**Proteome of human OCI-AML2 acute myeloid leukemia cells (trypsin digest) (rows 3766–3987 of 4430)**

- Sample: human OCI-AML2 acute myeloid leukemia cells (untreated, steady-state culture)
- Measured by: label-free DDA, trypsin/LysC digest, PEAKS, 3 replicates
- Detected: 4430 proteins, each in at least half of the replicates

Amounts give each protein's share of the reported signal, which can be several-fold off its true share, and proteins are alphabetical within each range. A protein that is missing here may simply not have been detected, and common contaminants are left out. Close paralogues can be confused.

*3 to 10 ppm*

| gene | protein name |
| --- | --- |
| ABHD17B | Alpha/beta hydrolase domain-containing protein 17B |
| ACAD8 | Isobutyryl-CoA dehydrogenase, mitochondrial |
| ACOX3 | Peroxisomal acyl-coenzyme A oxidase 3 |
| ACTR5 | Actin-related protein 5 |
| ADAP1 | Arf-GAP with dual PH domain-containing protein 1 |
| AKT1 | RAC-alpha serine/threonine-protein kinase |
| ALKBH2 | DNA oxidative demethylase ALKBH2 |
| ANAPC4 | Anaphase-promoting complex subunit 4 |
| ANKRD54 | Ankyrin repeat domain-containing protein 54 |
| AOAH | Acyloxyacyl hydrolase |
| AP2A2 | AP-2 complex subunit alpha-2 |
| AP2M1 | AP-2 complex subunit mu |
| ARMCX3 | Armadillo repeat-containing X-linked protein 3 |
| ATG13 | Autophagy-related protein 13 |
| ATP2B1 | Plasma membrane calcium-transporting ATPase 1 |
| ATR | Serine/threonine-protein kinase ATR |
| B4GALT1 | Beta-1,4-galactosyltransferase 1 |
| BARD1 | BRCA1-associated RING domain protein 1 |
| BCAS3 | BCAS3 microtubule associated cell migration factor |
| BCL10 | B-cell lymphoma/leukemia 10 |
| BCOR | BCL-6 corepressor |
| BLTP2 | Bridge-like lipid transfer protein family member 2 |
| BUB1B | Mitotic checkpoint serine/threonine-protein kinase BUB1 beta |
| BUD23 | 18S rRNA (guanine-N(7))-methyltransferase |
| C11orf68 | UPF0696 protein C11orf68 |
| C8orf82 | UPF0598 protein C8orf82 |
| CACTIN | Splicing factor Cactin |
| CALCOCO1 | Calcium-binding and coiled-coil domain-containing protein 1 |
| CCDC90B | Coiled-coil domain-containing protein 90B, mitochondrial |
| CCNA2 | Cyclin-A2 |
| CCP110 | Centriolar coiled-coil protein of 110 kDa |
| CD69 | Early activation antigen CD69 |
| CDA | Cytidine deaminase |
| CDC23 | Cell division cycle protein 23 homolog |
| CEP131 | Centrosomal protein of 131 kDa |
| CEP97 | Centrosomal protein of 97 kDa |
| CETN2 | Centrin-2 |
| CLASP2 | CLIP-associating protein 2 |
| CLEC12A | C-type lectin domain family 12 member A |
| CLN6 | Ceroid-lipofuscinosis neuronal protein 6 |
| CMBL | Carboxymethylenebutenolidase homolog |
| CMC2 | COX assembly mitochondrial protein 2 homolog |
| CNNM3 | Metal transporter CNNM3 |
| CNPY4 | Protein canopy homolog 4 |
| COMMD1 | COMM domain-containing protein 1 |
| COMMD4 | COMM domain-containing protein 4 |
| CPM | Carboxypeptidase M |
| CRADD | Death domain-containing protein CRADD |
| CST7 | Cystatin-F |
| DECR2 | Peroxisomal 2,4-dienoyl-CoA reductase [(3E)-enoyl-CoA-producing] |
| DMAC2L | ATP synthase subunit s, mitochondrial |
| DPH6 | Diphthine--ammonia ligase |
| DPP8 | Dipeptidyl peptidase 8 |
| DSCC1 | Sister chromatid cohesion protein DCC1 |
| E4F1 | Transcription factor E4F1 |
| ECT2 | Protein ECT2 |
| EDEM3 | ER degradation-enhancing alpha-mannosidase-like protein 3 |
| EDRF1 | Erythroid differentiation-related factor 1 |
| EI24 | Etoposide-induced protein 2.4 homolog |
| ELOVL1 | Very long chain fatty acid elongase 1 |
| ELP5 | Elongator complex protein 5 |
| EMC10 | ER membrane protein complex subunit 10 |
| EPHB1 | Ephrin type-B receptor 1 |
| EPS15L1 | Epidermal growth factor receptor substrate 15-like 1 |
| ERBIN | Erbin |
| FAM204A | Protein FAM204A |
| FBXO4 | F-box only protein 4 |
| FBXO45 | F-box/SPRY domain-containing protein 1 |
| FBXO7 | F-box only protein 7 |
| FGR | Tyrosine-protein kinase Fgr |
| FUCA1 | Tissue alpha-L-fucosidase |
| GALE | UDP-glucose 4-epimerase |
| GGT1 | Glutathione hydrolase 1 proenzyme |
| GIGYF1 | GRB10-interacting GYF protein 1 |
| GPALPP1 | GPALPP motifs-containing protein 1 |
| HAUS1 | HAUS augmin-like complex subunit 1 |
| HAUS4 | HAUS augmin-like complex subunit 4 |
| HDAC6 | Protein deacetylase HDAC6 |
| HDAC7 | Histone deacetylase 7 |
| HELZ | Probable helicase with zinc finger domain |
| HLA-E | HLA class I histocompatibility antigen, alpha chain E |
| HPS6 | BLOC-2 complex member HPS6 |
| HSP90AA2P | Heat shock protein HSP 90-alpha A2 |
| INTS15 | Integrator complex subunit 15 |
| ISCA2 | Iron-sulfur cluster assembly 2 homolog, mitochondrial |
| JUP | Junction plakoglobin |
| KAT5 | Histone acetyltransferase KAT5 |
| KCMF1 | E3 ubiquitin-protein ligase KCMF1 |
| LDLRAP1 | Low density lipoprotein receptor adapter protein 1 |
| LY75 | Lymphocyte antigen 75 |
| LZTFL1 | Leucine zipper transcription factor-like protein 1 |
| MADD | MAP kinase-activating death domain protein |
| MAEA | E3 ubiquitin-protein transferase MAEA |
| MAIP1 | m-AAA protease-interacting protein 1, mitochondrial |
| MAP3K20 | Mitogen-activated protein kinase kinase kinase 20 |
| MASTL | Serine/threonine-protein kinase greatwall |
| MBTD1 | MBT domain-containing protein 1 |
| MED28 | Mediator of RNA polymerase II transcription subunit 28 |
| MIER1 | Mesoderm induction early response protein 1 |
| MIS12 | Protein MIS12 homolog |
| MIS18A | Protein Mis18-alpha |
| MMAA | Methylmalonic aciduria type A protein, mitochondrial |
| MRPS17 | Small ribosomal subunit protein uS17m |
| MRPS30 | Large ribosomal subunit protein mL65 |
| MTA3 | Metastasis-associated protein MTA3 |
| MTG1 | Mitochondrial ribosome-associated GTPase 1 |
| MYC | Myc proto-oncogene protein |
| MYH10 | Myosin-10 |
| NAA80 | N-alpha-acetyltransferase 80 |
| NANP | N-acylneuraminate-9-phosphatase |
| NBEAL2 | Neurobeachin-like protein 2 |
| NCBP2AS2 | Protein NCBP2AS2 |
| NDUFAF1 | Complex I intermediate-associated protein 30, mitochondrial |
| NEDD4L | E3 ubiquitin-protein ligase NEDD4-like |
| NEPRO | Nucleolus and neural progenitor protein |
| NIF3L1 | NIF3-like protein 1 |
| NOCT | Nocturnin |
| NPC1 | NPC intracellular cholesterol transporter 1 |
| NPEPL1 | Probable aminopeptidase NPEPL1 |
| NPRL3 | GATOR1 complex protein NPRL3 |
| NQO2 | Ribosyldihydronicotinamide dehydrogenase [quinone] |
| NR2C2AP | Nuclear receptor 2C2-associated protein |
| NSUN6 | tRNA (cytosine(72)-C(5))-methyltransferase NSUN6 |
| NTHL1 | Endonuclease III-like protein 1 |
| NUCB1 | Nucleobindin-1 |
| NUDT9 | ADP-ribose pyrophosphatase, mitochondrial |
| NUP188 | Nucleoporin NUP188 |
| NUP98 | Nuclear pore complex protein Nup98-Nup96 |
| NUSAP1 | Nucleolar and spindle-associated protein 1 |
| OMA1 | Metalloendopeptidase OMA1, mitochondrial |
| OPLAH | 5-oxoprolinase |
| ORC1 | Origin recognition complex subunit 1 |
| OSBPL5 | Oxysterol-binding protein-related protein 5 |
| OSBPL9 | Oxysterol-binding protein-related protein 9 |
| PARP2 | Poly [ADP-ribose] polymerase 2 |
| PASK | PAS domain-containing serine/threonine-protein kinase |
| PCMTD1 | Protein-L-isoaspartate O-methyltransferase domain-containing protein 1 |
| PCYOX1L | Prenylcysteine oxidase 1-like |
| PDE6D | Retinal rod rhodopsin-sensitive cGMP 3',5'-cyclic phosphodiesterase subunit delta |
| PHC2 | Polyhomeotic-like protein 2 |
| PHRF1 | PHD and RING finger domain-containing protein 1 |
| PI4K2A | Phosphatidylinositol 4-kinase type 2-alpha |
| PLBD2 | Putative phospholipase B-like 2 |
| PLS1 | Plastin-1 |
| PLS3 | Plastin-3 |
| POLR3G | DNA-directed RNA polymerase III subunit RPC7 |
| POP7 | Ribonuclease P protein subunit p20 |
| PPM1L | Protein phosphatase 1L |
| PPP1R12C | Protein phosphatase 1 regulatory subunit 12C |
| PRKACA | cAMP-dependent protein kinase catalytic subunit alpha |
| PRPF39 | Pre-mRNA-processing factor 39 |
| PRPSAP1 | Phosphoribosyl pyrophosphate synthase-associated protein 1 |
| PSMG3 | Proteasome assembly chaperone 3 |
| PSTPIP1 | Proline-serine-threonine phosphatase-interacting protein 1 |
| PTPMT1 | Phosphatidylglycerophosphatase and protein-tyrosine phosphatase 1 |
| PYROXD1 | Pyridine nucleotide-disulfide oxidoreductase domain-containing protein 1 |
| QSOX2 | Sulfhydryl oxidase 2 |
| RAB22A | Ras-related protein Rab-22A |
| RAB9A | Ras-related protein Rab-9A |
| RAMAC | RNA guanine-N7 methyltransferase activating subunit |
| RARS2 | Probable arginine--tRNA ligase, mitochondrial |
| RBM38 | RNA-binding protein 38 |
| RBM5 | RNA-binding protein 5 |
| RECK | Reversion-inducing cysteine-rich protein with Kazal motifs |
| RMI1 | RecQ-mediated genome instability protein 1 |
| RNF167 | E3 ubiquitin-protein ligase RNF167 |
| ROMO1 | Reactive oxygen species modulator 1 |
| RPS6KA5 | Ribosomal protein S6 kinase alpha-5 |
| RRBP1 | Ribosome-binding protein 1 |
| RRP36 | Ribosomal RNA processing protein 36 homolog |
| SBF1 | Myotubularin-related protein 5 |
| SDHC | Succinate dehydrogenase cytochrome b560 subunit, mitochondrial |
| SETMAR | Histone-lysine N-methyltransferase SETMAR |
| SIRT1 | NAD-dependent protein deacetylase sirtuin-1 |
| SIRT2 | NAD-dependent protein deacetylase sirtuin-2 |
| SLC12A2 | Solute carrier family 12 member 2 |
| SLC12A9 | Solute carrier family 12 member 9 |
| SLC25A22 | Mitochondrial glutamate carrier 1 |
| SLC27A4 | Long-chain fatty acid transport protein 4 |
| SMARCD1 | SWI/SNF-related matrix-associated actin-dependent regulator of chromatin subfamily D member 1 |
| SMG7 | Nonsense-mediated mRNA decay factor SMG7 |
| SMYD2 | N-lysine methyltransferase SMYD2 |
| SPC25 | Kinetochore protein Spc25 |
| STAT2 | Signal transducer and activator of transcription 2 |
| STAU2 | Double-stranded RNA-binding protein Staufen homolog 2 |
| STX10 | Syntaxin-10 |
| STXBP5 | Syntaxin-binding protein 5 |
| SUN1 | SUN domain-containing protein 1 |
| SYNE3 | Nesprin-3 |
| TADA2B | Transcriptional adapter 2-beta |
| TAF2 | Transcription initiation factor TFIID subunit 2 |
| TAPT1 | Transmembrane anterior posterior transformation protein 1 homolog |
| TAX1BP1 | Tax1-binding protein 1 |
| TGFBR1 | TGF-beta receptor type-1 |
| THEMIS2 | Protein THEMIS2 |
| TIMMDC1 | Complex I assembly factor TIMMDC1, mitochondrial |
| TJAP1 | Tight junction-associated protein 1 |
| TMEM106B | Transmembrane protein 106B |
| TMEM126A | Transmembrane protein 126A |
| TMEM128 | Transmembrane protein 128 |
| TMEM131 | Transmembrane protein 131 |
| TMEM160 | Transmembrane protein 160 |
| TMEM209 | Transmembrane protein 209 |
| TRADD | Tumor necrosis factor receptor type 1-associated DEATH domain protein |
| TRAPPC6A | Trafficking protein particle complex subunit 6A |
| TRIM41 | E3 ubiquitin-protein ligase TRIM41 |
| TTC33 | Tetratricopeptide repeat protein 33 |
| TXN2 | Thioredoxin, mitochondrial |
| VAV3 | Guanine nucleotide exchange factor VAV3 |
| VPS53 | Vacuolar protein sorting-associated protein 53 homolog |
| WASHC3 | WASH complex subunit 3 |
| WDCP | WD repeat and coiled-coil-containing protein |
| XYLB | Xylulose kinase |
| ZC3H12D | Probable ribonuclease ZC3H12D |
| ZHX1 | Zinc fingers and homeoboxes protein 1 |
| ZHX2 | Zinc fingers and homeoboxes protein 2 |
| ZMYM2 | Zinc finger MYM-type protein 2 |
| ZNF280C | Zinc finger protein 280C |
| ZNF414 | Zinc finger protein 414 |
| ZNF574 | Zinc finger protein 574 |
| ZNF644 | Zinc finger protein 644 |
| ZNRF2 | E3 ubiquitin-protein ligase ZNRF2 |